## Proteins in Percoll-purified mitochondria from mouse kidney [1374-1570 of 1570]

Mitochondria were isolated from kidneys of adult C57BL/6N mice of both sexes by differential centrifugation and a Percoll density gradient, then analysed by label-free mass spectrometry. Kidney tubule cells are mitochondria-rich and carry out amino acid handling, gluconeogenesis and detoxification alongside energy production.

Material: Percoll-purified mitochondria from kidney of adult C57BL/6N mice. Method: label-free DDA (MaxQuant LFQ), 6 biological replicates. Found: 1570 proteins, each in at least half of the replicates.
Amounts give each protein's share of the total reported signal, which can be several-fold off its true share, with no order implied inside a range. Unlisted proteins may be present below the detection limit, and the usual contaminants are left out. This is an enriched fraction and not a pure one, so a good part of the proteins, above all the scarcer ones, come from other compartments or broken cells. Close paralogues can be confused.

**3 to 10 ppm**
gene	name
Acbd5	Acyl-CoA-binding domain-containing protein 5
Acsl4	Long-chain-fatty-acid--CoA ligase 4
Agt	Angiotensinogen
Ahcyl1	S-adenosylhomocysteine hydrolase-like protein 1
Ambp	Protein AMBP
Ank3	Ankyrin 3, epithelial
Ap2s1	AP-2 complex subunit sigma
Arf4	ADP-ribosylation factor 4
Atl3	Atlastin-3
Atp23	Mitochondrial inner membrane protease ATP23 homolog
Atp6v1b1	V-type proton ATPase subunit B, kidney isoform
Bax	Apoptosis regulator BAX
Ccs	Copper chaperone for superoxide dismutase
Cda	Cytidine deaminase
Cfb	Complement factor B
Clint1	Clathrin interactor 1
Clu	Clusterin
Cmbl	Carboxymethylenebutenolidase homolog
Cobll1	Cordon-bleu protein-like 1
Comt	Catechol O-methyltransferase
Cox11	Cytochrome c oxidase assembly protein COX11, mitochondrial
Cyp4a10	Cytochrome P450 4A10
Ddah1	N(G),N(G)-dimethylarginine dimethylaminohydrolase 1
Ddx1	ATP-dependent RNA helicase DDX1
Dnajc3	DnaJ homolog subfamily C member 3
Eef1g	Elongation factor 1-gamma
Ehd4	EH domain-containing protein 4
Elmod2	ELMO domain-containing protein 2
Emc1	ER membrane protein complex subunit 1
Emc2	ER membrane protein complex subunit 2
Emc3	ER membrane protein complex subunit 3
Emc7	Endoplasmic reticulum membrane protein complex subunit 7
Far1	Fatty acyl-CoA reductase 1
Fn3k	Fructosamine-3-kinase
Folh1	Glutamate carboxypeptidase 2
Folr1	Folate receptor alpha
Fuca2	Plasma alpha-L-fucosidase
Gcnt1	Beta-1,3-galactosyl-O-glycosyl-glycoprotein beta-1,6-N-acetylglucosaminyltransferase
Gnai3	Guanine nucleotide-binding protein G(i) subunit alpha-3
Gnas	Guanine nucleotide-binding protein G(s) subunit alpha isoforms XLas
Golgb1	Golgin B1
Gss	Glutathione synthetase
Gsta4	Glutathione S-transferase A4
Gtpbp10	GTP-binding protein 10
Hexa	Beta-hexosaminidase subunit alpha
Hras	GTPase HRas
Hspa1a/Hspa1b	Heat shock 70 kDa protein 1A
Inmt	Indolethylamine N-methyltransferase
Itpr1	Inositol 1,4,5-trisphosphate-gated calcium channel ITPR1
Kdm5a	Lysine-specific demethylase 5A
Kif5b	Kinesin-1 heavy chain
Ktn1	Kinectin
Lgals3	Galectin-3
Man2b2	Epididymis-specific alpha-mannosidase
Mgme1	Mitochondrial genome maintenance exonuclease 1
Mien1	Migration and invasion enhancer 1
Mogs	Mannosyl-oligosaccharide glucosidase
Mrpl35	Large ribosomal subunit protein bL35m
Myg1	MYG1 exonuclease
Myh10	Myosin-10
Myo1c	Unconventional myosin-Ic
Nat8f7/Nat8f3	N-acetyltransferase family 8 member 7
Nfatc1	Nuclear factor of activated T-cells, cytoplasmic 1
Ngrn	Neugrin
Pa2g4	Proliferation-associated protein 2G4
Pacsin2	Protein kinase C and casein kinase substrate in neurons protein 2
Pafah2	Platelet-activating factor acetylhydrolase 2, cytoplasmic
Papss2	Bifunctional 3'-phosphoadenosine 5'-phosphosulfate synthase 2
Pdcd6ip	Programmed cell death 6-interacting protein
Pdss2	All trans-polyprenyl-diphosphate synthase PDSS2
Pex26	Peroxisome assembly protein 26
Pld3	5'-3' exonuclease PLD3
Pls1	Plastin-1
Pnkd	Probable thioesterase PNKD
Ppp1r1a	Protein phosphatase 1 regulatory subunit 1A
Preb	Guanine nucleotide-exchange factor SEC12
Ptcd1	Pentatricopeptide repeat-containing protein 1, mitochondrial
Pttg1ip	Pituitary tumor-transforming gene 1 protein-interacting protein
Rbbp9	Serine hydrolase RBBP9
Rbfa	Putative ribosome-binding factor A, mitochondrial
Rer1	Protein RER1
Rpl11	Large ribosomal subunit protein uL5
Rpl15	Large ribosomal subunit protein eL15
Rpl22	Large ribosomal subunit protein eL22
Rps14	Small ribosomal subunit protein uS11
Rps2	Small ribosomal subunit protein uS5
Rps20	Small ribosomal subunit protein uS10
Rps23	Small ribosomal subunit protein uS12
Rps25	Small ribosomal subunit protein eS25
Rps3	Small ribosomal subunit protein uS3
Rps8	Small ribosomal subunit protein eS8
Rpusd3	Mitochondrial mRNA pseudouridine synthase Rpusd3
Rpusd4	Pseudouridylate synthase RPUSD4, mitochondrial
Rtcb	RNA-splicing ligase RtcB homolog
Sec61b	Protein transport protein Sec61 subunit beta
Sec63	Translocation protein SEC63 homolog
Serpina1c/Serpina1a	Alpha-1-antitrypsin 1-3
Sgpl1	Sphingosine-1-phosphate lyase 1
Skp1	S-phase kinase-associated protein 1
Slc13a3	Na(+)/dicarboxylate cotransporter 3
Slc22a2	Solute carrier family 22 member 2
Slc23a1	Solute carrier family 23 member 1
Slc25a29	Mitochondrial basic amino acids transporter
Slc25a34	Solute carrier family 25 member 34
Slc47a1	Multidrug and toxin extrusion protein 1
Snx2	Sorting nexin-2
Sppl2a	Signal peptide peptidase-like 2A
Srprb	Signal recognition particle receptor subunit beta
St13	Hsc70-interacting protein
Sult1c2	Sulfotransferase 1C2
Taldo1	Transaldolase
Tbca	Tubulin-specific chaperone A
Tgm2	Protein-glutamine gamma-glutamyltransferase 2
Tm7sf3	Transmembrane 7 superfamily member 3
Tmco1	Calcium load-activated calcium channel
Tmed9	Transmembrane emp24 domain-containing protein 9
Tmem135	Transmembrane protein 135
Tmem186	Transmembrane protein 186
Tmem192	Transmembrane protein 192
Tmem242	Transmembrane protein 242
Tmod3	Tropomodulin-3
Tpd52l2	Tumor protein D54
Trak2	Trafficking protein, kinesin binding 2
Ttc36	Tetratricopeptide repeat protein 36
Txndc12	Thioredoxin domain-containing protein 12
Txnrd1	Thioredoxin reductase 1, cytoplasmic
Vps35	Vacuolar protein sorting-associated protein 35

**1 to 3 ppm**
gene_name	protein
Acat2	Acetyl-CoA acetyltransferase, cytosolic
Acyp1	Acylphosphatase-1
Anxa11	Annexin A11
Atp11a	Phospholipid-transporting ATPase IH
Atp1b3	Sodium/potassium-transporting ATPase subunit beta-3
Atp6v1g3	V-type proton ATPase subunit G 3
Bcam	Basal cell adhesion molecule
Bcl2l1	Bcl-2-like protein 1
Bsnd	Barttin
Chid1	Chitinase domain-containing protein 1
Cltrn	Collectrin
Col18a1	Collagen alpha-1(XVIII) chain
Cryab	Alpha-crystallin B chain
Cth	Cystathionine gamma-lyase
Cyp4a14	Cytochrome P450 4A14
Ebp	3-beta-hydroxysteroid-Delta(8),Delta(7)-isomerase
Epb41	Protein 4.1
Epcam	Epithelial cell adhesion molecule
Flot1	Flotillin-1
Fn1	Fibronectin
Galnt11	Polypeptide N-acetylgalactosaminyltransferase 11
Gas2	Growth arrest-specific protein 2
Gk5	Glycerol kinase 5
Glyr1	Cytokine-like nuclear factor N-PAC
Gnpat	Dihydroxyacetone phosphate acyltransferase
Gtpbp8	GTP-binding protein 8
Immp2l	Mitochondrial inner membrane protease subunit 2
Lclat1	Lysocardiolipin acyltransferase 1
Lin7c	Protein lin-7 homolog C
Lpcat3	Lysophospholipid acyltransferase 5
Man2a1	Alpha-mannosidase 2
Mesd	LRP chaperone MESD
Mettl17	Ribosome assembly protein METTL17, mitochondrial
Mtrf1	Peptide chain release factor 1, mitochondrial
Myh11	Myosin-11
Napa	Alpha-soluble NSF attachment protein
Nt5dc2	5'-nucleotidase domain containing 2
Pls3	Plastin-3
Prelid1	PRELI domain-containing protein 1, mitochondrial
Ptrhd1	Putative peptidyl-tRNA hydrolase PTRHD1
Rab22a	Ras-related protein Rab-22A
Rab8b	Ras-related protein Rab-8B
Ran	GTP-binding nuclear protein Ran
Rcn2	Reticulocalbin-2
Rnase4	Ribonuclease 4
Rpl38	Large ribosomal subunit protein eL38
Rps12	Small ribosomal subunit protein eS12
Rps15a	Small ribosomal subunit protein uS8
Rps28	Small ribosomal subunit protein eS28
Rras2	Ras-related protein R-Ras2
Sec11a	Signal peptidase complex catalytic subunit SEC11A
Slc22a1	Solute carrier family 22 member 1
Slc22a12	Solute carrier family 22 member 12
Slc25a48	Solute carrier family 25 member 48
Slc27a4	Long-chain fatty acid transport protein 4
Slc35f6	Solute carrier family 35 member F6
Slc43a2	Large neutral amino acids transporter small subunit 4
Slc5a12	Sodium-coupled monocarboxylate transporter 2
Smdt1	Essential MCU regulator, mitochondrial
Srpra	Signal recognition particle receptor subunit alpha
Tagln	Transgelin
Tango2	Transport and Golgi organization 2 homolog
Tmem214	Transmembrane protein 214
Ufsp2	Ufm1-specific protease 2
Usp2	Ubiquitin carboxyl-terminal hydrolase 2
Vat1	Synaptic vesicle membrane protein VAT-1 homolog
Ybx1	Y-box-binding protein 1

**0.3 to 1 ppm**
gene	protein
Copb1	Coatomer subunit beta
Grpel2	GrpE protein homolog 2, mitochondrial
Mtg2	Mitochondrial ribosome-associated GTPase 2